Ixodes ricinus V5HAY7 Putative serine protease-like protein

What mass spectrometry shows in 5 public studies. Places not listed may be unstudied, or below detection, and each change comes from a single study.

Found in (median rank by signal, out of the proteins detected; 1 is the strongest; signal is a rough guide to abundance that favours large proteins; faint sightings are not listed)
  midgut [no. 29 of 810 (4 studies, 2 to 30)]
  eggs [no. 140 of 210 (1 study)]

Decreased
  1 day of feeding vs unfed — midgut of adult female Ixodes ricinus ticks — 5.2x (n=3)
  3 days of feeding vs unfed — midgut of adult female Ixodes ricinus ticks — 4.8x (n=3)
  5 days of feeding vs unfed — midgut of adult female Ixodes ricinus ticks — 2.1x (n=3)
  6 days after detachment vs unfed — midgut of adult female Ixodes ricinus ticks — 2x (n=3)